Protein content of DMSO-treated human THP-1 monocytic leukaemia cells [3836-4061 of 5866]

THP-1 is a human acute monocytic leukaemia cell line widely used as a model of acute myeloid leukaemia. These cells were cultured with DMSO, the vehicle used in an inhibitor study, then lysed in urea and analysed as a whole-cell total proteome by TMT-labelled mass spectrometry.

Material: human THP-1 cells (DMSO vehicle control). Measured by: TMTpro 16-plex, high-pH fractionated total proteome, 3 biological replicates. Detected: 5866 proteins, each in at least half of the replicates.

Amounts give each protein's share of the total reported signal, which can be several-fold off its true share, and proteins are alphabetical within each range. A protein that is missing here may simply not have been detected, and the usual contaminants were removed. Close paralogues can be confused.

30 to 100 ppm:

| gene name | description |
| --- | --- |
| ACAD10 | Acyl-CoA dehydrogenase family member 10 |
| ADGRE5 | Adhesion G protein-coupled receptor E5 |
| AFF1 | AF4/FMR2 family member 1 |
| AFG1L | AFG1-like ATPase |
| ALKBH5 | RNA demethylase ALKBH5 |
| ANKS1A | Ankyrin repeat and SAM domain-containing protein 1A |
| AP5Z1 | AP-5 complex subunit zeta-1 |
| ARHGEF10 | Rho guanine nucleotide exchange factor 10 |
| ARK2N | Protein ARK2N |
| ARR3 | Arrestin-C |
| ARSB | Arylsulfatase B |
| ASB1 | Ankyrin repeat and SOCS box protein 1 |
| ASMTL | Probable bifunctional dTTP/UTP pyrophosphatase/methyltransferase protein |
| ATP1B1 | Sodium/potassium-transporting ATPase subunit beta-1 |
| AURKB | Aurora kinase B |
| BABAM1 | BRISC and BRCA1-A complex member 1 |
| BCAP29 | B-cell receptor-associated protein 29 |
| BCOR | BCL-6 corepressor |
| BLTP3A | Bridge-like lipid transfer protein family member 3A |
| BMP2K | BMP-2-inducible protein kinase |
| BRD2 | Bromodomain-containing protein 2 |
| C17orf75 | Protein Njmu-R1 |
| C19orf53 | Leydig cell tumor 10 kDa protein homolog |
| C2CD5 | C2 domain-containing protein 5 |
| C2orf69 | Mitochondrial protein C2orf69 |
| CAP2 | Adenylyl cyclase-associated protein 2 |
| CASP7 | Caspase-7 |
| CBX4 | E3 SUMO-protein ligase CBX4 |
| CCND3 | G1/S-specific cyclin-D3 |
| CD81 | CD81 antigen |
| CDYL | Chromodomain Y-like protein |
| CENPE | Centromere-associated protein E |
| CENPQ | Centromere protein Q |
| CEP97 | Centrosomal protein of 97 kDa |
| CHCHD1 | Small ribosomal subunit protein mS37 |
| CHKA | Choline kinase alpha |
| CIR1 | Corepressor interacting with RBPJ 1 |
| CNTRL | Centriolin |
| COA6 | Cytochrome c oxidase assembly factor 6 homolog |
| COG5 | Conserved oligomeric Golgi complex subunit 5 |
| COPS7B | COP9 signalosome complex subunit 7b |
| COQ8A | Atypical kinase COQ8A, mitochondrial |
| COQ9 | Ubiquinone biosynthesis protein COQ9, mitochondrial |
| CTSH | Pro-cathepsin H |
| CUSTOS | Protein CUSTOS |
| CYB5A | Cytochrome b5 |
| DAB2 | Disabled homolog 2 |
| DCTN6 | Dynactin subunit 6 |
| DCTPP1 | dCTP pyrophosphatase 1 |
| DECR2 | Peroxisomal 2,4-dienoyl-CoA reductase [(3E)-enoyl-CoA-producing] |
| DES | Desmin |
| DHDDS | Dehydrodolichyl diphosphate synthase complex subunit DHDDS |
| DIPK2A | Divergent protein kinase domain 2A |
| DNAJC17 | DnaJ homolog subfamily C member 17 |
| DNMT3A | DNA (cytosine-5)-methyltransferase 3A |
| DPAGT1 | UDP-N-acetylglucosamine--dolichyl-phosphate N-acetylglucosaminephosphotransferase |
| DSN1 | Kinetochore-associated protein DSN1 homolog |
| DTD1 | D-aminoacyl-tRNA deacylase 1 |
| DTWD1 | tRNA-uridine aminocarboxypropyltransferase 1 |
| DTX3L | E3 ubiquitin-protein ligase DTX3L |
| ECM1 | Extracellular matrix protein 1 |
| EHBP1 | EH domain-binding protein 1 |
| ELF2 | ETS-related transcription factor Elf-2 |
| EMC3 | ER membrane protein complex subunit 3 |
| EMC4 | ER membrane protein complex subunit 4 |
| EMC7 | Endoplasmic reticulum membrane protein complex subunit 7 |
| EMSY | BRCA2-interacting transcriptional repressor EMSY |
| ERGIC2 | Endoplasmic reticulum-Golgi intermediate compartment protein 2 |
| ERMP1 | Endoplasmic reticulum metallopeptidase 1 |
| FAHD2A | Oxaloacetate tautomerase FAHD2A, mitochondrial |
| FAM133B | Protein FAM133B |
| FAM136A | Protein FAM136A |
| FBXO22 | F-box only protein 22 |
| GIMAP2 | GTPase IMAP family member 2 |
| GPALPP1 | GPALPP motifs-containing protein 1 |
| GPX7 | Glutathione peroxidase 7 |
| GTF3C2 | General transcription factor 3C polypeptide 2 |
| GTF3C5 | General transcription factor 3C polypeptide 5 |
| H2BC26 | Histone H2B type 3-B |
| HACD2 | Very-long-chain (3R)-3-hydroxyacyl-CoA dehydratase 2 |
| HGH1 | Protein HGH1 homolog |
| HPF1 | Histone PARylation factor 1 |
| HS1BP3 | HCLS1-binding protein 3 |
| HTRA2 | Serine protease HTRA2, mitochondrial |
| HVCN1 | Voltage-gated hydrogen channel 1 |
| HYI | Putative hydroxypyruvate isomerase |
| INPP4B | Inositol polyphosphate 4-phosphatase type II |
| INTS12 | Integrator complex subunit 12 |
| IP6K1 | Inositol hexakisphosphate kinase 1 |
| IRAK1 | Interleukin-1 receptor-associated kinase 1 |
| IRX3 | Iroquois-class homeodomain protein IRX-3 |
| JAK1 | Tyrosine-protein kinase JAK1 |
| KDM3A | Lysine-specific demethylase 3A |
| KGD4 | Alpha-ketoglutarate dehydrogenase component 4 |
| KIAA0319L | Dyslexia-associated protein KIAA0319-like protein |
| KIDINS220 | Kinase D-interacting substrate of 220 kDa |
| KIF14 | Kinesin-like protein KIF14 |
| KTI12 | Protein KTI12 homolog |
| LIAT1 | Protein LIAT1 |
| LRRC41 | Leucine-rich repeat-containing protein 41 |
| LSG1 | Large subunit GTPase 1 homolog |
| LSM1 | U6 snRNA-associated Sm-like protein LSm1 |
| LYRM4 | LYR motif-containing protein 4 |
| MAN1A2 | Mannosyl-oligosaccharide 1,2-alpha-mannosidase IB |
| MBD1 | Methyl-CpG-binding domain protein 1 |
| MCEMP1 | Mast cell-expressed membrane protein 1 |
| MCM3AP | Germinal-center associated nuclear protein |
| MED28 | Mediator of RNA polymerase II transcription subunit 28 |
| MEFV | Pyrin |
| MEN1 | Menin |
| MFF | Mitochondrial fission factor |
| MMADHC | Cobalamin trafficking protein CblD |
| MNAT1 | CDK-activating kinase assembly factor MAT1 |
| MRGBP | MRG/MORF4L-binding protein |
| MRPL55 | Large ribosomal subunit protein mL55 |
| MRPS17 | Small ribosomal subunit protein uS17m |
| MRPS24 | Small ribosomal subunit protein uS3m |
| MT1F | Metallothionein-1F |
| NAA40 | N-alpha-acetyltransferase 40 |
| NANP | N-acylneuraminate-9-phosphatase |
| NDE1 | Nuclear distribution protein nudE homolog 1 |
| NDUFAF6 | NADH dehydrogenase (ubiquinone) complex I, assembly factor 6 |
| NDUFB6 | NADH dehydrogenase [ubiquinone] 1 beta subcomplex subunit 6 |
| NEK6 | Serine/threonine-protein kinase Nek6 |
| NFATC3 | Nuclear factor of activated T-cells, cytoplasmic 3 |
| NGLY1 | Peptide-N(4)-(N-acetyl-beta-glucosaminyl)asparagine amidase |
| NLRX1 | NLR family member X1 |
| NOL4L | Nucleolar protein 4-like |
| NUDT12 | NAD-capped RNA hydrolase NUDT12 |
| NUP35 | Nucleoporin NUP35 |
| NUP43 | Nucleoporin Nup43 |
| OFD1 | Centriole and centriolar satellite protein OFD1 |
| OSBPL5 | Oxysterol-binding protein-related protein 5 |
| OTULIN | Ubiquitin thioesterase otulin |
| PAIP1 | Polyadenylate-binding protein-interacting protein 1 |
| PCNT | Pericentrin |
| PDLIM2 | PDZ and LIM domain protein 2 |
| PDPK1 | 3-phosphoinositide-dependent protein kinase 1 |
| PELO | Protein pelota homolog |
| PEX11B | Peroxisomal membrane protein 11B |
| PGGT1B | Geranylgeranyl transferase type-1 subunit beta |
| PGM2L1 | Glucose 1,6-bisphosphate synthase |
| PHF8 | Histone lysine demethylase PHF8 |
| PIP4P2 | Type 2 phosphatidylinositol 4,5-bisphosphate 4-phosphatase |
| PLAUR | Urokinase plasminogen activator surface receptor |
| PLSCR1 | Phospholipid scramblase 1 |
| POGK | Pogo transposable element with KRAB domain |
| POLR3C | DNA-directed RNA polymerase III subunit RPC3 |
| POM121 | Nuclear envelope pore membrane protein POM 121 |
| POT1 | Protection of telomeres protein 1 |
| PPP1R2B | Protein phosphatase inhibitor 2 family member B |
| PPP2R5E | Serine/threonine-protein phosphatase 2A 56 kDa regulatory subunit epsilon isoform |
| PRCP | Lysosomal Pro-X carboxypeptidase |
| PRDM2 | PR domain zinc finger protein 2 |
| PRKAR2B | cAMP-dependent protein kinase type II-beta regulatory subunit |
| PRORP | Mitochondrial ribonuclease P catalytic subunit |
| PRR12 | Proline-rich protein 12 |
| PSEN1 | Presenilin-1 |
| PTPRE | Receptor-type tyrosine-protein phosphatase epsilon |
| PUM2 | Pumilio homolog 2 |
| PYCR3 | Pyrroline-5-carboxylate reductase 3 |
| PYROXD1 | Pyridine nucleotide-disulfide oxidoreductase domain-containing protein 1 |
| QSOX2 | Sulfhydryl oxidase 2 |
| RABGGTB | Geranylgeranyl transferase type-2 subunit beta |
| RABL3 | Rab-like protein 3 |
| RAI14 | Ankycorbin |
| RAP1B | Ras-related protein Rap-1b |
| RBM15B | Putative RNA-binding protein 15B |
| RBM33 | RNA-binding protein 33 |
| RBM7 | RNA-binding protein 7 |
| RBMX2 | RNA-binding motif protein, X-linked 2 |
| RCC1L | RCC1-like G exchanging factor-like protein |
| RDH14 | Retinol dehydrogenase 14 |
| RHOC | Rho-related GTP-binding protein RhoC |
| RIOK1 | Serine/threonine-protein kinase RIO1 |
| RPAP2 | Putative RNA polymerase II subunit B1 CTD phosphatase RPAP2 |
| RRAS | Ras-related protein R-Ras |
| RRP9 | U3 small nucleolar RNA-interacting protein 2 |
| RSBN1L | Lysine-specific demethylase RSBN1L |
| SEC23A | Protein transport protein Sec23A |
| SH2D4A | SH2 domain-containing protein 4A |
| SLBP | Histone RNA hairpin-binding protein |
| SLC27A2 | Long-chain fatty acid transport protein 2 |
| SLC38A10 | Solute carrier family 38 member 10 |
| SLC4A7 | Sodium bicarbonate cotransporter 3 |
| SLU7 | Pre-mRNA-splicing factor SLU7 |
| SMARCAL1 | SWI/SNF-related matrix-associated actin-dependent regulator of chromatin subfamily A-like protein 1 |
| SMG1 | Serine/threonine-protein kinase SMG1 |
| SP100 | Nuclear autoantigen Sp-100 |
| SPEN | Msx2-interacting protein |
| SPI1 | Transcription factor PU.1 |
| SPOUT1 | 28S rRNA (uridine-N(3))-methyltransferase |
| SRPK2 | SRSF protein kinase 2 |
| SSR4 | Translocon-associated protein subunit delta |
| STING1 | Stimulator of interferon genes protein |
| STK38 | Serine/threonine-protein kinase 38 |
| SUPT3H | Transcription initiation protein SPT3 homolog |
| TAF2 | Transcription initiation factor TFIID subunit 2 |
| TCAF1 | TRPM8 channel-associated factor 1 |
| TCF20 | Transcription factor 20 |
| TENT2 | Poly(A) RNA polymerase GLD2 |
| TFDP1 | Transcription factor Dp-1 |
| THOC7 | THO complex subunit 7 |
| TMEM109 | Voltage-gated monoatomic cation channel TMEM109 |
| TMEM192 | Transmembrane protein 192 |
| TMEM70 | Transmembrane protein 70, mitochondrial |
| TMX4 | Thioredoxin-related transmembrane protein 4 |
| TPRKB | EKC/KEOPS complex subunit TPRKB |
| TRAF3IP3 | TRAF3-interacting JNK-activating modulator |
| TRAPPC3 | Trafficking protein particle complex subunit 3 |
| TRIM14 | Tripartite motif-containing protein 14 |
| TRIM59 | Tripartite motif-containing protein 59 |
| TRMT11 | tRNA (guanine(10)-N(2))-methyltransferase TRMT11 |
| TRPC4AP | Short transient receptor potential channel 4-associated protein |
| TXNRD2 | Thioredoxin reductase 2, mitochondrial |
| URI1 | Unconventional prefoldin RPB5 interactor 1 |
| USP3 | Ubiquitin carboxyl-terminal hydrolase 3 |
| UTP11 | Probable U3 small nucleolar RNA-associated protein 11 |
| UXT | Protein UXT |
| VPS4A | Vacuolar protein sorting-associated protein 4A |
| YIPF5 | Protein YIPF5 |
| YJU2 | Splicing factor YJU2 |
| ZBTB33 | Transcriptional regulator Kaiso |
| ZFTRAF1 | Zinc finger TRAF-type-containing protein 1 |
| ZNHIT2 | Zinc finger HIT domain-containing protein 2 |
| ZYG11B | Protein zyg-11 homolog B |